Title: Secreted protein (CELE_ZC373.2), Caenorhabditis elegans

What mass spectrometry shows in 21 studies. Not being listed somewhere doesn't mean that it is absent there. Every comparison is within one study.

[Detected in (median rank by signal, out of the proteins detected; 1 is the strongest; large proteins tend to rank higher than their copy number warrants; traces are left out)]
  whole worm — rank 130 of 1400 (1 study)
  whole organism — rank 500 of 4500 (5 studies, 45 to 1000)
  whole body — rank 670 of 4900 (6 studies, 530 to 910)
  germline — rank 300 of 720 (1 study)
  adult worm — rank 730 of 2100 (1 study)
  whole animal — rank 1700 of 4700 (4 studies, 590 to 2100)

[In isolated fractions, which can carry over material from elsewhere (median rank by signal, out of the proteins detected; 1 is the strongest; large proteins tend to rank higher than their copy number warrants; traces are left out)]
  whole-animal lysate, soluble fraction — rank 580 of 4000 (1 study)
  whole-animal lysate, insoluble fraction — rank 800 of 2700 (1 study)

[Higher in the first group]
  single whole adult Caenorhabditis elegans worms; adult day 10 vs adult day 1: 15× (n=10)
  single whole adult Caenorhabditis elegans worms; adult day 5 vs adult day 1: 2.9× (n=11)
  single whole adult Caenorhabditis elegans worms; adult day 10 vs adult day 5: 4.7× (n=10)
  insoluble protein aggregates from Caenorhabditis elegans; day 6 vs day 0, wild type: 28× (n=3)
  whole Caenorhabditis elegans worms; ufd-3 mutant vs wild type: 1.9× (n=3)
  whole adult C. elegans worms; day 15 vs day 1 of adulthood, wild type: 4.3× (n=4)
  whole adult Caenorhabditis elegans worms fed E. coli HT115; adult day 12 vs adult day 2, both control RNAi: 11× (n=5)

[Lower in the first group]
  insoluble fraction of lysate from non-synchronized hsp-17 deletion Caenorhabditis elegans heated at 37 °C; added Sip1 vs no added chaperone: 2.1× (n=4)

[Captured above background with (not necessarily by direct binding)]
  streptavidin pull-downs of biotinylated proteins from whole L4/young adult Caenorhabditis elegans MP3 strain; SUTU-7::TurboID pull-down vs SEC-61.B TurboID control: 2× (n=3)
  streptavidin pull-downs of biotinylated proteins from whole L4/young adult Caenorhabditis elegans MP3 strain; SUTU-7::TurboID pull-down in maco-1 mutant vs SEC-61.B TurboID control: 2.8× (n=3)